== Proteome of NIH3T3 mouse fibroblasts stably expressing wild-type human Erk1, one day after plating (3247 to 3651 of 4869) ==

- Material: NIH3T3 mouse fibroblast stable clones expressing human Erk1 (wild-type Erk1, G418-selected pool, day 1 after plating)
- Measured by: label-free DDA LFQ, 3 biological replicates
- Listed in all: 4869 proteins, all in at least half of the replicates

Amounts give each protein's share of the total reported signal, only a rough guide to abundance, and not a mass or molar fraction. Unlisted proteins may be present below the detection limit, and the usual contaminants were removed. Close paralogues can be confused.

Pum2 (Pumilio homolog 2): 17 ppm; Ube2g1 (Ubiquitin-conjugating enzyme E2 G1): 17 ppm; Pdpr (Pyruvate dehydrogenase phosphatase regulatory subunit, mitochondrial): 16 ppm; Parl (Presenilin-associated rhomboid-like protein, mitochondrial): 16 ppm; Mrpl1 (Large ribosomal subunit protein uL1m): 16 ppm; Oxa1l (Mitochondrial inner membrane protein OXA1L): 16 ppm; Tmem167a (Protein kish-A): 16 ppm; Igfbp6 (Insulin-like growth factor-binding protein 6): 16 ppm; Hmgb3 (High mobility group protein B3): 16 ppm; Otud6b (Deubiquitinase OTUD6B): 16 ppm; Exosc4 (Exosome complex component RRP41): 16 ppm; Trappc12 (Trafficking protein particle complex subunit 12): 16 ppm; Mark2 (Serine/threonine-protein kinase MARK2): 16 ppm; Nrp1 (Neuropilin-1): 16 ppm; Dph2 (2-(3-amino-3-carboxypropyl)histidine synthase subunit 2): 16 ppm.
Hagh (Hydroxyacylglutathione hydrolase, mitochondrial): 16 ppm; Rbpms (RNA-binding protein with multiple splicing): 16 ppm; Timm10 (Mitochondrial import inner membrane translocase subunit Tim10): 16 ppm; Smpd2 (Sphingomyelin phosphodiesterase 2): 16 ppm; Vps51 (Vacuolar protein sorting-associated protein 51 homolog): 16 ppm; Exosc8 (Exosome complex component RRP43): 16 ppm; Cnot2 (CCR4-NOT transcription complex subunit 2): 16 ppm; Sap30bp (SAP30-binding protein): 16 ppm; Surf1 (Surfeit locus protein 1): 16 ppm; Tut1 (Speckle targeted PIP5K1A-regulated poly(A) polymerase): 16 ppm; Mink1/Tnik (Misshapen-like kinase 1): 16 ppm; Zzef1 (Zinc finger ZZ-type and EF-hand domain-containing protein 1): 16 ppm; Gga2 (ADP-ribosylation factor-binding protein GGA2): 16 ppm; Yy1 (Transcriptional repressor protein YY1): 16 ppm; Rnf13 (E3 ubiquitin-protein ligase RNF13): 16 ppm.
Bles03 (UPF0696 protein C11orf68 homolog): 16 ppm; Rbm34 (RNA-binding protein 34): 16 ppm; Knstrn (Small kinetochore-associated protein): 16 ppm; Arfgef2 (Brefeldin A-inhibited guanine nucleotide-exchange protein 2): 16 ppm; Dhcr7 (7-dehydrocholesterol reductase): 16 ppm; Abraxas2 (BRISC complex subunit Abraxas 2): 16 ppm; Spats2 (Spermatogenesis-associated serine-rich protein 2): 16 ppm; Ndufb8 (NADH dehydrogenase [ubiquinone] 1 beta subcomplex subunit 8, mitochondrial): 16 ppm; Cox7a2 (Cytochrome c oxidase subunit 7A2, mitochondrial): 16 ppm; Tmbim1 (Protein lifeguard 3): 16 ppm; Cpne8 (Copine-8): 16 ppm; Ccdc9 (Coiled-coil domain-containing protein 9): 16 ppm; Wtap (Pre-mRNA-splicing regulator WTAP): 16 ppm; Cdkn2aip (CDKN2A-interacting protein): 16 ppm; Hsd17b8 ((3R)-3-hydroxyacyl-CoA dehydrogenase): 16 ppm.
Nectin1 (Nectin-1): 16 ppm; Minpp1 (Multiple inositol polyphosphate phosphatase 1): 16 ppm; Fmnl3 (Formin-like protein 3): 16 ppm; Ssu72 (RNA polymerase II subunit A C-terminal domain phosphatase SSU72): 16 ppm; Serhl (Serine hydrolase-like protein): 16 ppm; Dctn5 (Dynactin subunit 5): 16 ppm; Serf2 (Small EDRK-rich factor 2): 16 ppm; Chaf1a (Chromatin assembly factor 1 subunit A): 16 ppm; Dhrs1 (Dehydrogenase/reductase SDR family member 1): 16 ppm; Vps37b (Vacuolar protein sorting-associated protein 37B): 16 ppm; Ift25 (Intraflagellar transport protein 25 homolog): 16 ppm; Ndufab1 (Acyl carrier protein, mitochondrial): 16 ppm; Ilvbl (2-hydroxyacyl-CoA lyase 2): 16 ppm; Lipa (Lysosomal acid lipase/cholesteryl ester hydrolase): 16 ppm; Tmem119 (Transmembrane protein 119): 16 ppm.
Bcl2l1 (Bcl-2-like protein 1): 16 ppm; Lpl (Lipoprotein lipase): 16 ppm; Commd4 (COMM domain-containing protein 4): 16 ppm; Rpia (Ribose-5-phosphate isomerase): 16 ppm; Stag2 (Cohesin subunit SA-2): 16 ppm; Trim56 (E3 ubiquitin-protein ligase TRIM56): 16 ppm; Nradd (Death domain-containing membrane protein NRADD): 16 ppm; Fbxo4 (F-box only protein 4): 16 ppm; Cbl (E3 ubiquitin-protein ligase CBL): 16 ppm; Sorbs3 (Vinexin): 16 ppm; Chchd6 (MICOS complex subunit Mic25): 16 ppm; Dennd10 (DENN domain-containing protein 10): 16 ppm; Mrpl58 (Large ribosomal subunit protein mL62): 16 ppm; Nav1 (Neuron navigator 1): 16 ppm; Mmgt1 (ER membrane protein complex subunit 5): 16 ppm.
Exosc5 (Exosome complex component RRP46): 16 ppm; Rpe (Ribulose-phosphate 3-epimerase): 16 ppm; Cers5 (Ceramide synthase 5): 16 ppm; Nelfb (Negative elongation factor B): 16 ppm; Sdc4 (Syndecan-4): 15 ppm; Bad (Bcl2-associated agonist of cell death): 15 ppm; Psmg3 (Proteasome assembly chaperone 3): 15 ppm; Ensa (Alpha-endosulfine): 15 ppm; Pik3c2a (Phosphatidylinositol 4-phosphate 3-kinase C2 domain-containing subunit alpha): 15 ppm; Ncapg2 (Condensin-2 complex subunit G2): 15 ppm; Tamm41 (Phosphatidate cytidylyltransferase, mitochondrial): 15 ppm; Commd2 (COMM domain-containing protein 2): 15 ppm; Polr2i (DNA-directed RNA polymerase II subunit RPB9): 15 ppm; Mcat (Malonyl-CoA-acyl carrier protein transacylase, mitochondrial): 15 ppm; Crlf1 (Cytokine receptor-like factor 1): 15 ppm.
Eif2ak2 (Interferon-induced, double-stranded RNA-activated protein kinase): 15 ppm; Scamp4 (Secretory carrier-associated membrane protein 4): 15 ppm; Bri3bp (BRI3-binding protein): 15 ppm; Ankle2 (Ankyrin repeat and LEM domain-containing protein 2): 15 ppm; Gamt (Guanidinoacetate N-methyltransferase): 15 ppm; Bola1 (BolA-like protein 1): 15 ppm; Smap2 (Stromal membrane-associated protein 2): 15 ppm; Itch (E3 ubiquitin-protein ligase Itchy): 15 ppm; Itpr2 (Inositol 1,4,5-trisphosphate-gated calcium channel ITPR2): 15 ppm; Ddx31 (ATP-dependent DNA helicase DDX31): 15 ppm; Tmem209 (Transmembrane protein 209): 15 ppm; Mrpl38 (Large ribosomal subunit protein mL38): 15 ppm; Wdr70 (WD repeat-containing protein 70): 15 ppm; Angptl2 (Angiopoietin-related protein 2): 15 ppm; Commd10 (COMM domain-containing protein 10): 15 ppm.
Cept1 (Choline/ethanolaminephosphotransferase 1): 15 ppm; Kif3a (Kinesin-like protein KIF3A): 15 ppm; Rif1 (Telomere-associated protein RIF1): 15 ppm; Atg5 (Autophagy protein 5): 15 ppm; Dus3l (tRNA-dihydrouridine(47) synthase [NAD(P)(+)]-like): 15 ppm; Daam1 (Disheveled-associated activator of morphogenesis 1): 15 ppm; Atad2 (ATPase family AAA domain-containing protein 2): 15 ppm; Lsm1 (U6 snRNA-associated Sm-like protein LSm1): 15 ppm; Uckl1 (Uridine-cytidine kinase-like 1): 15 ppm; Lias (Lipoyl synthase, mitochondrial): 15 ppm; Tango2 (Transport and Golgi organization 2 homolog): 15 ppm; Rgs10 (Regulator of G-protein signaling 10): 15 ppm; Rasa4 (Ras GTPase-activating protein 4): 15 ppm; Stim1 (Stromal interaction molecule 1): 15 ppm; Usp8 (Ubiquitin carboxyl-terminal hydrolase 8): 15 ppm.
Flrt2 (Leucine-rich repeat transmembrane protein FLRT2): 15 ppm; Sdhd (Succinate dehydrogenase [ubiquinone] cytochrome b small subunit, mitochondrial): 15 ppm; Commd9 (COMM domain-containing protein 9): 15 ppm; Rwdd4 (RWD domain-containing protein 4): 15 ppm; Tarbp2 (RISC-loading complex subunit TARBP2): 15 ppm; Pla2g15 (Lysosomal phospholipase A and acyltransferase): 15 ppm; Rhob (Rho-related GTP-binding protein RhoB): 15 ppm; Nelfe (Negative elongation factor E): 15 ppm; Dock11 (Dedicator of cytokinesis protein 11): 15 ppm; Rap1a (Ras-related protein Rap-1A): 15 ppm; Thoc7 (THO complex subunit 7 homolog): 15 ppm; Uqcc2 (Ubiquinol-cytochrome c reductase complex assembly factor 2): 15 ppm; Naa35 (N-alpha-acetyltransferase 35, NatC auxiliary subunit): 15 ppm; Afg3l1 (Mitochondrial inner membrane m-AAA protease component AFG3L1): 15 ppm; Mtpap (Poly(A) RNA polymerase, mitochondrial): 15 ppm.
Cdk18 (Cyclin-dependent kinase 18): 15 ppm; Heatr5b (HEAT repeat-containing protein 5B): 15 ppm; Dcaf7 (DDB1- and CUL4-associated factor 7): 15 ppm; Carmil1 (F-actin-uncapping protein LRRC16A): 15 ppm; Gtf3c4 (General transcription factor 3C polypeptide 4): 15 ppm; Klhl9 (Kelch-like protein 9): 15 ppm; Rbm10 (RNA-binding protein 10): 15 ppm; Rsl24d1 (Probable ribosome biogenesis protein RLP24): 15 ppm; Tmem30a (Cell cycle control protein 50A): 15 ppm; Trir (Telomerase RNA component interacting RNase): 15 ppm; Fn3krp (Ketosamine-3-kinase): 15 ppm; Exosc3 (Exosome complex component RRP40): 15 ppm; Brd4 (Bromodomain-containing protein 4): 15 ppm; Commd6 (COMM domain-containing protein 6): 15 ppm; Hsdl2 (Hydroxysteroid dehydrogenase-like protein 2): 15 ppm.
Mettl13 (eEF1A lysine and N-terminal methyltransferase): 15 ppm; Ogfod1 (Prolyl 3-hydroxylase OGFOD1): 15 ppm; Kgd4 (Alpha-ketoglutarate dehydrogenase component 4): 15 ppm; Dap (Death-associated protein 1): 15 ppm; Ramac (RNA guanine-N7 methyltransferase activating subunit): 15 ppm; Ptpmt1 (Phosphatidylglycerophosphatase and protein-tyrosine phosphatase 1): 14 ppm; Arsb (Arylsulfatase B): 14 ppm; Tmlhe (Trimethyllysine dioxygenase, mitochondrial): 14 ppm; Chuk (Inhibitor of nuclear factor kappa-B kinase subunit alpha): 14 ppm; Slc5a3 (Sodium/myo-inositol cotransporter): 14 ppm; Cox7c (Cytochrome c oxidase subunit 7C, mitochondrial): 14 ppm; Gatd1 (Glutamine amidotransferase-like class 1 domain-containing protein 1): 14 ppm; Phip (PH-interacting protein): 14 ppm; Ppp4r4 (Serine/threonine-protein phosphatase 4 regulatory subunit 4): 14 ppm; Mrps17 (Small ribosomal subunit protein uS17m): 14 ppm.
Nelfcd (Negative elongation factor D): 14 ppm; Tpd52 (Tumor protein D52): 14 ppm; Inpp5b (Type II inositol 1,4,5-trisphosphate 5-phosphatase): 14 ppm; Ccnt1 (Cyclin-T1): 14 ppm; Slc25a17 (Peroxisomal membrane protein PMP34): 14 ppm; Pmm1 (Phosphomannomutase 1): 14 ppm; Sp1 (Transcription factor Sp1): 14 ppm; Golph3l (Golgi phosphoprotein 3-like): 14 ppm, detected in 2 of 3; Gsk3a (Glycogen synthase kinase-3 alpha): 14 ppm; Zyg11b (Protein zyg-11 homolog B): 14 ppm; Tram2 (Translocating chain-associated membrane protein 2): 14 ppm; Bet1 (BET1 homolog): 14 ppm; Mrpl47 (Large ribosomal subunit protein uL29m): 14 ppm; Pdk3 ([Pyruvate dehydrogenase (acetyl-transferring)] kinase isozyme 3, mitochondrial): 14 ppm; Wdfy1 (WD repeat and FYVE domain-containing protein 1): 14 ppm.
Gabarapl2 (Gamma-aminobutyric acid receptor-associated protein-like 2): 14 ppm; Vps18 (Vacuolar protein sorting-associated protein 18 homolog): 14 ppm; Tmem63a (Mechanosensitive cation channel TMEM63A): 14 ppm; Glmn (Glomulin): 14 ppm; Ascc2 (Activating signal cointegrator 1 complex subunit 2): 14 ppm; Camk2g (Calcium/calmodulin-dependent protein kinase type II subunit gamma): 14 ppm; Arln (Sarcoplasmic/endoplasmic reticulum calcium ATPase regulator ARLN): 14 ppm; Zfp36l2 (mRNA decay activator protein ZFP36L2): 14 ppm; Pdzd8 (PDZ domain-containing protein 8): 14 ppm; Atxn7l3b (Ataxin-7-like protein 3B): 14 ppm; Anapc7 (Anaphase-promoting complex subunit 7): 14 ppm; Phax (Phosphorylated adapter RNA export protein): 14 ppm; Scfd2 (Sec1 family domain-containing protein 2): 14 ppm; Timeless (Protein timeless homolog): 14 ppm; Map3k20 (Mitogen-activated protein kinase kinase kinase 20): 14 ppm.
Mov10 (Putative helicase MOV-10): 14 ppm; Rabgef1 (Rab5 GDP/GTP exchange factor): 14 ppm; Fbxo22 (F-box only protein 22): 14 ppm; Mbd3 (Methyl-CpG-binding domain protein 3): 14 ppm; Notch2 (Neurogenic locus notch homolog protein 2): 14 ppm; Polb (DNA polymerase beta): 14 ppm; Thoc5 (THO complex subunit 5 homolog): 14 ppm; Sqle (Squalene monooxygenase): 14 ppm; Med15 (Mediator of RNA polymerase II transcription subunit 15): 14 ppm; P2rx4 (P2X purinoceptor 4): 14 ppm; Tab1 (TGF-beta-activated kinase 1 and MAP3K7-binding protein 1): 14 ppm; Rufy1 (RUN and FYVE domain-containing protein 1): 14 ppm; Cog7 (Conserved oligomeric Golgi complex subunit 7): 14 ppm; Dok1 (Docking protein 1): 14 ppm; Nnmt (Nicotinamide N-methyltransferase): 14 ppm.
Mrps26 (Small ribosomal subunit protein mS26): 14 ppm; Pcyox1l (Prenylcysteine oxidase 1-like): 14 ppm; Crlf3 (Cytokine receptor-like factor 3): 14 ppm; Trappc1 (Trafficking protein particle complex subunit 1): 14 ppm; Trappc6b (Trafficking protein particle complex subunit 6B): 14 ppm; Odr4 (Protein odr-4 homolog): 14 ppm; Pld3 (5'-3' exonuclease PLD3): 14 ppm; Ncor2 (Nuclear receptor corepressor 2): 14 ppm; Stag1 (Cohesin subunit SA-1): 14 ppm; Rnf40 (E3 ubiquitin-protein ligase BRE1B): 14 ppm; Kctd9 (BTB/POZ domain-containing protein KCTD9): 14 ppm; Nol12 (Nucleolar protein 12): 14 ppm; Rab12 (Ras-related protein Rab-12): 14 ppm; Rap2b (Ras-related protein Rap-2b): 14 ppm; Chmp6 (Charged multivesicular body protein 6): 14 ppm.
H2-D1 (H-2 class I histocompatibility antigen, D-B alpha chain): 14 ppm; Fam234a (Protein FAM234A): 13 ppm; Wdr4 (tRNA (guanine-N(7)-)-methyltransferase non-catalytic subunit WDR4): 13 ppm; Mrpl43 (Large ribosomal subunit protein mL43): 13 ppm; Commd5 (COMM domain-containing protein 5): 13 ppm; Mtres1 (Mitochondrial transcription rescue factor 1): 13 ppm; Ift22 (Intraflagellar transport protein 22 homolog): 13 ppm; Safb2 (Scaffold attachment factor B2): 13 ppm; Birc5 (Baculoviral IAP repeat-containing protein 5): 13 ppm; Tbc1d17 (TBC1 domain family member 17): 13 ppm; Xrcc1 (DNA repair protein XRCC1): 13 ppm; Uqcc1 (Ubiquinol-cytochrome c reductase complex assembly factor 1): 13 ppm; Aif1l (Allograft inflammatory factor 1-like): 13 ppm; Ctcf (Transcriptional repressor CTCF): 13 ppm; Mpdz (Multiple PDZ domain protein): 13 ppm.
Hectd3 (E3 ubiquitin-protein ligase HECTD3): 13 ppm; Brcc3 (Lys-63-specific deubiquitinase BRCC36): 13 ppm; Vamp7 (Vesicle-associated membrane protein 7): 13 ppm; Use1 (Vesicle transport protein USE1): 13 ppm; Sde2 (Splicing regulator SDE2): 13 ppm; Mrps25 (Small ribosomal subunit protein mS25): 13 ppm; Grk2 (Beta-adrenergic receptor kinase 1): 13 ppm; Paip1 (Polyadenylate-binding protein-interacting protein 1): 13 ppm; Ece1 (Endothelin-converting enzyme 1): 13 ppm; Hexim1 (Protein HEXIM1): 13 ppm; Senp3 (Sentrin-specific protease 3): 13 ppm; Bsdc1 (BSD domain-containing protein 1): 13 ppm; Hdhd2 (Haloacid dehalogenase-like hydrolase domain-containing protein 2): 13 ppm; Sbno1 (Protein strawberry notch homolog 1): 13 ppm; Rimoc1 (RAB7A-interacting MON1-CCZ1 complex subunit 1): 13 ppm.
Tmem87a (Transmembrane protein 87A): 13 ppm; Pus10 (tRNA pseudouridine synthase Pus10): 13 ppm; Atg16l1 (Autophagy-related protein 16-1): 13 ppm; Ndufb1 (NADH dehydrogenase [ubiquinone] 1 beta subcomplex subunit 1): 13 ppm; Kif1c (Kinesin-like protein KIF1C): 13 ppm; Rabggta (Geranylgeranyl transferase type-2 subunit alpha): 13 ppm; Tars3 (Threonine--tRNA ligase 2, cytoplasmic): 13 ppm; Pip4k2c (Phosphatidylinositol 5-phosphate 4-kinase type-2 gamma): 13 ppm; Ccnk (Cyclin-K): 13 ppm; Cstf2t (Cleavage stimulation factor subunit 2 tau variant): 13 ppm; Mrps18b (Small ribosomal subunit protein mS40): 13 ppm; Leo1 (RNA polymerase-associated protein LEO1): 13 ppm; Ash2l (Set1/Ash2 histone methyltransferase complex subunit ASH2): 13 ppm; Pip5k1a (Phosphatidylinositol 4-phosphate 5-kinase type-1 alpha): 13 ppm; Mrfap1 (MORF4 family-associated protein 1): 13 ppm.
Slc25a40 (Mitochondrial glutathione transporter SLC25A40): 13 ppm; Commd8 (COMM domain-containing protein 8): 13 ppm; Slc35f6 (Solute carrier family 35 member F6): 13 ppm; Aven (Cell death regulator Aven): 13 ppm; Eloa (Elongin-A): 13 ppm; Rab4b (Ras-related protein Rab-4B): 13 ppm; Agpat3 (1-acyl-sn-glycerol-3-phosphate acyltransferase gamma): 13 ppm; Mrpl53 (Large ribosomal subunit protein mL53): 13 ppm; Syn1 (Synapsin-1): 13 ppm; Plaur (Urokinase plasminogen activator surface receptor): 13 ppm, detected in 2 of 3; Mrps2 (Small ribosomal subunit protein uS2m): 13 ppm; Tmem65 (Transmembrane protein 65): 13 ppm; Nrm (Nurim): 13 ppm; Mrps15 (Small ribosomal subunit protein uS15m): 13 ppm; Prrc2b (Protein PRRC2B): 13 ppm.
Ggct (Gamma-glutamylcyclotransferase): 13 ppm; Dvl2 (Segment polarity protein dishevelled homolog DVL-2): 13 ppm; Sumf1 (Formylglycine-generating enzyme): 13 ppm; Sms (Spermine synthase): 13 ppm; Tars2 (Threonine--tRNA ligase, mitochondrial): 13 ppm; Usf2 (Upstream stimulatory factor 2): 13 ppm; Saal1 (Protein SAAL1): 13 ppm; Ppp2ca (Serine/threonine-protein phosphatase 2A catalytic subunit alpha isoform): 13 ppm; Polr2j (DNA-directed RNA polymerase II subunit RPB11): 13 ppm; Pip4k2b (Phosphatidylinositol 5-phosphate 4-kinase type-2 beta): 13 ppm; Pmvk (Phosphomevalonate kinase): 13 ppm; Mrpl2 (Large ribosomal subunit protein uL2m): 13 ppm; Scarb1 (Scavenger receptor class B member 1): 13 ppm; Fdx1 (Adrenodoxin, mitochondrial): 13 ppm; Ptx3 (Pentraxin-related protein PTX3): 13 ppm.
Nop10 (H/ACA ribonucleoprotein complex subunit 3): 13 ppm; Itprid2 (Protein ITPRID2): 13 ppm; Dnajc24 (DnaJ homolog subfamily C member 24): 13 ppm; Tp53bp1 (TP53-binding protein 1): 13 ppm; Nipbl (Nipped-B-like protein): 13 ppm; Dip2b (Disco-interacting protein 2 homolog B): 13 ppm; Phc2 (Polyhomeotic-like protein 2): 13 ppm; Tmem106a (Transmembrane protein 106A): 13 ppm; Nbn (Nibrin): 13 ppm; Efr3a (Protein EFR3 homolog A): 13 ppm; Gtf2e2 (General transcription factor IIE subunit 2): 13 ppm; Smdt1 (Essential MCU regulator, mitochondrial): 13 ppm; Fv1 (Friend virus susceptibility protein 1): 13 ppm; Kif3b (Kinesin-like protein KIF3B): 13 ppm; Ccdc43 (Coiled-coil domain-containing protein 43): 13 ppm.
Dnajc21 (DnaJ homolog subfamily C member 21): 13 ppm; Bpnt2 (Golgi-resident adenosine 3',5'-bisphosphate 3'-phosphatase): 12 ppm; Mxra8 (Matrix remodeling-associated protein 8): 12 ppm; Smarcad1 (SWI/SNF-related matrix-associated actin-dependent regulator of chromatin subfamily A containing DEAD/H box 1): 12 ppm; Fbxw11 (F-box/WD repeat-containing protein 11): 12 ppm; Smug1 (Single-strand selective monofunctional uracil DNA glycosylase): 12 ppm; Ddx24 (ATP-dependent RNA helicase DDX24): 12 ppm; Pcmtd2 (Protein-L-isoaspartate O-methyltransferase domain-containing protein 2): 12 ppm, detected in 2 of 3; Slc9a1 (Sodium/hydrogen exchanger 1): 12 ppm; Tgfb1i1 (Transforming growth factor beta-1-induced transcript 1 protein): 12 ppm; Snx30 (Sorting nexin-30): 12 ppm; Lsm14b (Protein LSM14 homolog B): 12 ppm; Bnip2 (BCL2/adenovirus E1B 19 kDa protein-interacting protein 2): 12 ppm; Nudt4 (Diphosphoinositol polyphosphate phosphohydrolase 2): 12 ppm; Tmem41b (Transmembrane protein 41B): 12 ppm.
Kdelr3 (ER lumen protein-retaining receptor 3): 12 ppm; Eogt (EGF domain-specific O-linked N-acetylglucosamine transferase): 12 ppm; Akt2 (RAC-beta serine/threonine-protein kinase): 12 ppm; Gabarap (Gamma-aminobutyric acid receptor-associated protein): 12 ppm; Mrpl20 (Large ribosomal subunit protein bL20m): 12 ppm; Ndufs7 (NADH dehydrogenase [ubiquinone] iron-sulfur protein 7, mitochondrial): 12 ppm; Psmd10 (26S proteasome non-ATPase regulatory subunit 10): 12 ppm; Eif4g3 (Eukaryotic translation initiation factor 4 gamma 3): 12 ppm; Wdr6 (tRNA (34-2'-O)-methyltransferase regulator WDR6): 12 ppm; Ccdc12 (Coiled-coil domain-containing protein 12): 12 ppm; Rbfox2 (RNA binding protein fox-1 homolog 2): 12 ppm; Zc3hc1 (Zinc finger C3HC-type protein 1): 12 ppm; Cdc42ep1 (Cdc42 effector protein 1): 12 ppm; Pard3 (Partitioning defective 3 homolog): 12 ppm; Lrp1b (Low-density lipoprotein receptor-related protein 1B): 12 ppm.
Nectin3 (Nectin-3): 12 ppm; Mepce (7SK snRNA methylphosphate capping enzyme): 12 ppm; Macrod1 (ADP-ribose glycohydrolase MACROD1): 12 ppm; Stk39 (STE20/SPS1-related proline-alanine-rich protein kinase): 12 ppm; Scamp1 (Secretory carrier-associated membrane protein 1): 12 ppm; Nr2f2/Nr2f1 (COUP transcription factor 2): 12 ppm; Wdr45b (WD repeat domain phosphoinositide-interacting protein 3): 12 ppm; Isg15 (Ubiquitin-like protein ISG15): 12 ppm; Kif20b (Kinesin-like protein KIF20B): 12 ppm; Taco1 (Translational activator of cytochrome c oxidase 1): 12 ppm; Nsd2 (Histone-lysine N-methyltransferase NSD2): 12 ppm; Mbnl1 (Muscleblind-like protein 1): 12 ppm, detected in 2 of 3; Ahcyl2 (Putative adenosylhomocysteinase 3): 12 ppm; Irf3 (Interferon regulatory factor 3): 12 ppm; Gchfr (GTP cyclohydrolase 1 feedback regulatory protein): 12 ppm.
Snx15 (Sorting nexin-15): 12 ppm; Zng1 (Zinc-regulated GTPase metalloprotein activator 1): 12 ppm; Vamp5 (Vesicle-associated membrane protein 5): 12 ppm; Cdc26 (Anaphase-promoting complex subunit CDC26): 12 ppm; Mrpl10 (Large ribosomal subunit protein uL10m): 12 ppm; Lrrk2 (Leucine-rich repeat serine/threonine-protein kinase 2): 12 ppm; Atpaf2 (ATP synthase mitochondrial F1 complex assembly factor 2): 12 ppm; Ube2r2 (Ubiquitin-conjugating enzyme E2 R2): 12 ppm; Mtr (Methionine synthase): 12 ppm; Rb1cc1 (RB1-inducible coiled-coil protein 1): 12 ppm; Mlf2 (Myeloid leukemia factor 2): 12 ppm; Lamtor5 (Ragulator complex protein LAMTOR5): 12 ppm; Osbpl2 (Oxysterol-binding protein-related protein 2): 12 ppm; Sugp1 (SURP and G-patch domain-containing protein 1): 12 ppm; Srxn1 (Sulfiredoxin-1): 12 ppm.
Hspa13 (Heat shock 70 kDa protein 13): 12 ppm; Cnot11 (CCR4-NOT transcription complex subunit 11): 12 ppm; Selenof (Selenoprotein F): 12 ppm; Nanp (N-acylneuraminate-9-phosphatase): 12 ppm; Utp25 (U3 small nucleolar RNA-associated protein 25 homolog): 12 ppm; Txnrd3 (Thioredoxin reductase 3): 12 ppm; Pcbp3 (Poly(rC)-binding protein 3): 12 ppm; Dnajb2 (DnaJ homolog subfamily B member 2): 12 ppm; Scaf8 (SR-related and CTD-associated factor 8): 12 ppm; Dcaf8 (DDB1- and CUL4-associated factor 8): 12 ppm; Irf2bp1 (Interferon regulatory factor 2-binding protein 1): 12 ppm; Raet1b/Raet1a/Raet1d (Retinoic acid early-inducible protein 1-beta): 12 ppm; Nsun4 (5-cytosine rRNA methyltransferase NSUN4): 12 ppm; Nxn (Nucleoredoxin): 12 ppm; Dera (Deoxyribose-phosphate aldolase): 12 ppm.
Dnajc1 (DnaJ homolog subfamily C member 1): 12 ppm; Vma22 (Vacuolar ATPase assembly protein VMA22): 12 ppm; Mgat2 (Alpha-1,6-mannosyl-glycoprotein 2-beta-N-acetylglucosaminyltransferase): 12 ppm; Stn1 (CST complex subunit STN1): 12 ppm; Acss2 (Acetyl-coenzyme A synthetase, cytoplasmic): 12 ppm; Cldnd1 (Claudin domain-containing protein 1): 12 ppm; Cog3 (Conserved oligomeric Golgi complex subunit 3): 12 ppm; Efcab14 (EF-hand calcium-binding domain-containing protein 14): 11 ppm; Wdr33 (pre-mRNA 3' end processing protein WDR33): 11 ppm; Igsf8 (Immunoglobulin superfamily member 8): 11 ppm; Shcbp1 (SHC SH2 domain-binding protein 1): 11 ppm; Tubgcp4 (Gamma-tubulin complex component 4): 11 ppm; Mob2 (MOB kinase activator 2): 11 ppm; Stbd1 (Starch-binding domain-containing protein 1): 11 ppm; Ldah (Lipid droplet-associated hydrolase): 11 ppm.